## TMEM231 (Transmembrane protein 231) in Homo sapiens

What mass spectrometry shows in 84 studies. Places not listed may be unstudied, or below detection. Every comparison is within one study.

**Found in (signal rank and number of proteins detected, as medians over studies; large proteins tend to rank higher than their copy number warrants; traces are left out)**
- small airway	#480 of 2600 (1 study)
- lung airway cells	#420 of 1500 (1 study)
- differentiated neurons	#650 of 3200 (1 study)
- nasal epithelium ALI culture (Homo sapiens with Severe acute respiratory syndrome coronavirus 2)	#810 of 4300 (1 study)
- nasal epithelium ALI culture	#860 of 4300 (1 study)
- air-liquid interface bronchial epithelial cultures (Homo sapiens with Rhinovirus C)	#690 of 1900 (1 study)
- temporal artery	#1300 of 4200 (1 study)
- prostate cancer organoids	#1900 of 7100 (1 study)
- honeycomb cyst airway	#1500 of 3500 (1 study)
- bronchial epithelial cells	#1600 of 3700 (1 study)
- bronchoalveolar lavage fluid	#1900 of 4600 (1 study)
- occipital artery	#1900 of 4200 (1 study)
- bile duct	#2100 of 4600 (1 study)
- differentiated neural progenitor cells	#2700 of 5900 (1 study)
- cortical organoids	#2300 of 4100 (2 studies, 1900 to 2600)
- iPSC-derived astrocytes (Homo sapiens with JC polyomavirus)	#3200 of 7600 (1 study)
- articular chondrocytes	#3200 of 7200 (1 study)
- iPSC-derived astrocytes	#3100 of 6900 (3 studies, 2600 to 4500)
- brain organoids (Homo sapiens with Oropouche virus)	#2700 of 5200 (1 study)
- IMR-90 cells	#3300 of 7500 (1 study)
- cerebral organoids	#3400 of 7500 (3 studies, 3100 to 3700)
- skin tumor	#3200 of 6500 (1 study)
- OV231 cells	#3600 of 7200 (1 study)
- hepatic stellate cells	#3400 of 6400 (1 study)
- retinal pigment epithelium	#3700 of 7100 (1 study)
- LGG275 astrocytoma cells	#3500 of 5300 (1 study)
- sperm	#3400 of 5000 (3 studies, 2400 to 4400)
- MIA PaCa-2 cells	#4400 of 7700 (2 studies, 4200 to 4500)
- blood outgrowth endothelial cells	#4600 of 8300 (1 study)
- telencephalic organoids	#4000 of 5900 (1 study)
- myocardium	#4100 of 6000 (1 study)
- A549 cells	#4800 of 7900 (3 studies, 4100 to 5400)
- brain endothelial cells	#5000 of 8500 (1 study)
- thoracic aorta	#4500 of 6800 (1 study)
- U2OS cells	#5300 of 9300 (2 studies, 4200 to 6300)
- GSC456 glioblastoma stem cells	#4600 of 7000 (1 study)
- iPSC-derived macrophages	#5400 of 9100 (1 study)
- SH-SY5Y cells	#5200 of 8400 (1 study)
- iPSC-derived neural cells	#5100 of 8300 (1 study)
- HEK293 cells	#4800 of 7200 (1 study)
- aortic endothelial cells	#5300 of 8600 (1 study)
- liver endothelial cells	#5300 of 8400 (1 study)
- MCF7 cells	#5500 of 8900 (1 study)
- BE(2)-C cells	#5000 of 7400 (1 study)
- PSN1 cells	#5600 of 8900 (1 study)
- 22Rv1 cells	#5100 of 7300 (1 study)
- lung endothelial cells	#5500 of 8500 (1 study)
- cardiac endothelial cells	#5500 of 8400 (1 study)
- Flp-In T-REx 293 cells	#5500 of 8300 (1 study)
- iPSC-derived dopaminergic neurons	#5700 of 8800 (1 study)
- HUVEC	#5600 of 8500 (1 study)
- kidney endothelial cells	#5600 of 8500 (1 study)
- iPSC-derived cardiomyocytes	#6400 of 11000 (1 study)
- cultured cancer cells	#5700 of 8300 (1 study)
- A549 cells (Homo sapiens with Influenza A virus)	#5900 of 8600 (1 study)
- MDA-MB-231 cells	#6500 of 9400 (1 study)

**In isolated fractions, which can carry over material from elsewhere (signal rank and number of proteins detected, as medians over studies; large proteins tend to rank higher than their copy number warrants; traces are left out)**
- IMR-90 cells, insoluble fraction	#2000 of 7300 (1 study)

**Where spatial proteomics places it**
- endoplasmic reticulum (UniProt gives cell projection and cilium membrane)	U2OS cells

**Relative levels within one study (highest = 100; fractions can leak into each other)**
- BT-549 cells 100, LCC2 cells 68, MCF7 cells 56, HCC1569 cells 47, down to HCC1187 cells 23
- CAL-51 cells 100, HCC1143 cells 59, HCC38 cells 51, MCF7 cells 38, down to BT-20 cells 21
- MDA-MB-231 cells 100, BT-549 cells 82, HCC2157 cells 79, SUM185PE cells 61, down to MDA-MB-453 cells 46
- NALM-16 cells 100, LC4-1 cells 70, MHH-CALL-2 cells 57, MOLT-14 cells 54, down to REH cells 8
- fractions of MDA-MB-231 cells: motile vesicles 100, large extracellular vesicles 48, blebbisomes 44, small extracellular vesicles 21

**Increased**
- doxycycline-induced EWSR1-FLI1 knockdown vs untreated — human A673 Ewing sarcoma cells with doxycycline-inducible EWSR1-FLI1 shRNA — 2.7-fold (n=3)
- c9+FTLD-TDP vs healthy control — brain tissue from human donors — 1.7-fold (n=10)
- alpha variant SARS-CoV-2 (7 days) vs not infected — human Calu-3 lung adenocarcinoma cells — 1.3-fold (n=3)
- Torin plus ATR inhibitor vs Torin alone — cultured human cells (FamC set) — 1.3-fold (n=4)
- 30 days of differentiation vs undifferentiated stem cells — human neocortex-derived neuroepithelial stem cell cultures — 52-fold (n=3)
- 60 days of differentiation vs undifferentiated stem cells — human neocortex-derived neuroepithelial stem cell cultures — 81-fold (n=3)
- 90 days of differentiation vs undifferentiated stem cells — human neocortex-derived neuroepithelial stem cell cultures — 49-fold (n=3)
- 120 days of differentiation vs undifferentiated stem cells — human neocortex-derived neuroepithelial stem cell cultures — 88-fold (n=2)
- embryoid bodies vs iPSCs — embryoid bodies differentiated from human hi12 iPSCs vs human hi12 induced pluripotent stem cells — 1.9-fold (n=3)
- embryoid body differentiation vs undifferentiated stem cells — embryoid bodies differentiated from human H9 embryonic stem cells vs human H9 embryonic stem cells — 1.6-fold (n=3)
- YRDC knockdown vs control knockdown, both in high threonine medium — human GSC456 glioblastoma stem cells — 1.3-fold (n=4)
- DMAG-17 (3 days) vs untreated — proliferative early-passage human IMR90 lung fibroblasts — 1.5-fold (n=3)
- serum starvation (0.01% FBS, 1 day) vs complete medium — proliferative early-passage human IMR90 lung fibroblasts — 3.5-fold (n=3)
- day 4 vs day 0 of neuronal differentiation — H9 human embryonic stem cells differentiating into induced neurons by NGN2 induction — 1.5-fold (n=2)
- day 6 vs day 0 of neuronal differentiation — H9 human embryonic stem cells differentiating into induced neurons by NGN2 induction — 1.8-fold (n=2)
- day 8 vs day 0 of neuronal differentiation — H9 human embryonic stem cells differentiating into induced neurons by NGN2 induction — 2.1-fold (n=2)
- day 10 vs day 0 of neuronal differentiation — H9 human embryonic stem cells differentiating into induced neurons by NGN2 induction — 1.9-fold (n=2)
- day 12 vs day 0 of neuronal differentiation — H9 human embryonic stem cells differentiating into induced neurons by NGN2 induction — 1.7-fold (n=2)
- day 17 of differentiation vs day 0 — human induced pluripotent stem cells differentiated into keratinocytes in culture — 3.5-fold (n=5)
- imatinib-resistant ImR vs parental K562, both drug-free — human K562 chronic myeloid leukemia cells and their imatinib-resistant derivative ImR — 2.1-fold (n=4)
- DOT1L inhibitor plus EZH2 inhibitor vs DMSO — human OCI-Ly18 diffuse large B cell lymphoma cells — 2-fold (n=4)
- day 8 vs day 0 of neuronal induction, 2D culture — human ReNcell neural stem cells differentiated into neurons — 2.5-fold (n=2)
- day 18 vs day 0 of neuronal induction, 2D culture — human ReNcell neural stem cells differentiated into neurons — 2.9-fold (n=2)
- day 8 vs day 0 of neuronal induction, 3D culture — human ReNcell neural stem cells differentiated into neurons — 1.8-fold (n=2)
- day 18 vs day 0 of neuronal induction, 3D culture — human ReNcell neural stem cells differentiated into neurons — 1.8-fold (n=2)
- SW620 vs SW480 cells — human SW620 colorectal adenocarcinoma cells vs human SW480 colorectal adenocarcinoma cells — 1.7-fold (n=3)
- CPSF6 knockdown vs non-silencing control, both at 37 °C — human U-2 OS osteosarcoma cells — 1.6-fold (n=4)
- TBXT-inhibiting DARPin D4 vs control DARPin E3_5, both with IGFBP3 knockout — human UM-Chor1 chordoma cells expressing Cas9 — 2-fold (n=3)

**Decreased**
- adrenocortical tumour vs normal adrenal tissue — adrenal gland tissue from children — 2-fold (n=32)
- 14 days of differentiation (PBS) vs undifferentiated — human neural stem cells differentiated in culture for 14 days vs human neural stem cells in culture — 1.8-fold (n=3)
- invasive carcinoma vs FOXJ1-negative epithelium — laser-microdissected epithelial cells from human fallopian tube lesions and high-grade serous carcinoma — 4-fold (n=6)
- Inflachromene (5 days) vs untreated — proliferative early-passage human IMR90 lung fibroblasts — 1.9-fold (n=3)
- iPSC 201B7 vs parental dermal fibroblasts — human induced pluripotent stem cells 201B7 vs human dermal fibroblasts HDF1388 in culture — 3.3-fold (n=3)
- passage 0 vs day 17 of differentiation — human induced pluripotent stem cells differentiated into keratinocytes in culture — 2.8-fold (n=5)
- large cell carcinoma vs adenocarcinoma — early-stage non-small cell lung cancer tumours — 1.4-fold (n=22)
- long-term estrogen-deprived (LTED) vs parental, both serum-starved and unstimulated — human MCF7 breast cancer cells — 2-fold (n=3)
- JNJ-64619178 plus indisulam (96 h) vs DMSO — human PSN1 pancreatic cancer cells — 1.5-fold (n=8)
- 12 h after enzymatic dissociation vs undissociated monolayer — human induced pluripotent stem cell-derived retinal pigment epithelium monolayers — 1.4-fold (n=3)
- 48 h after enzymatic dissociation vs undissociated monolayer — human induced pluripotent stem cell-derived retinal pigment epithelium monolayers — 1.4-fold (n=3)
- reconditioning with whole blood vs decellularized — tissue-engineered human veins — 2.1-fold (n=15)

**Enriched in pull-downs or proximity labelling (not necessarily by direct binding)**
- biotinylated glycoproteins vs non-biotinylated background, TECPR2 mutant cells — cell surface of human 293T cells — quantified only in MUT surface (n=4)

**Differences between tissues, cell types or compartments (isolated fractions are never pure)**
- late vs early endosomes, infected without amphotericin B — Homo sapiens A549 cells — 1.8-fold lower (n=3)
- density fraction 7 (mitochondria-enriched EVs) vs fraction 4 (endo-lysosomal-enriched EVs) — extracellular vesicles isolated by density gradient from postmortem brain tissue of individuals with Alzheimer's disease — 2.3-fold higher (n=8)
- density fraction 8 vs fraction 1 — extracellular vesicles isolated by density gradient from postmortem brain tissue of individuals with Alzheimer's disease — 6.5-fold higher (n=5)
- isolated cerebral vessels vs bulk cortical tissue — cortical brain tissue of healthy adult humans — 4.8-fold higher (n=4)
- FOXJ1-positive vs FOXJ1-negative epithelium — laser-microdissected epithelial cells from human fallopian tube lesions and high-grade serous carcinoma — 4.1-fold higher (n=25)
- hepatic stellate cells vs hepatocytes — Homo sapiens — quantified only in Stellate cells (n=3)
- MoVes vs small EVs — extracellular vesicles from human MDA-MB-231 breast cancer cells — 4.3-fold higher (n=3)